**Malic enzyme (me), Zea mays**

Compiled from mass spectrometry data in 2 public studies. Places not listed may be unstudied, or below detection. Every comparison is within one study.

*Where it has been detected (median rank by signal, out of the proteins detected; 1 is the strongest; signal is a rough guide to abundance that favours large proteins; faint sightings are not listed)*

- root; no. 1700 of 5200 (1 study)

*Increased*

- mature zygotic embryos of maize Tuxpeño VS-535 vs immature zygotic embryos of maize Tuxpeño VS-535; mature embryo vs immature embryo: 1.8× (n=3)
- roots of greenhouse-grown maize plants inoculated with Andropogon virginicus soil rhizobiota; drought (40% field capacity) vs ambient moisture (80% field capacity), both with autoclaved inoculum: 2.4× (n=3)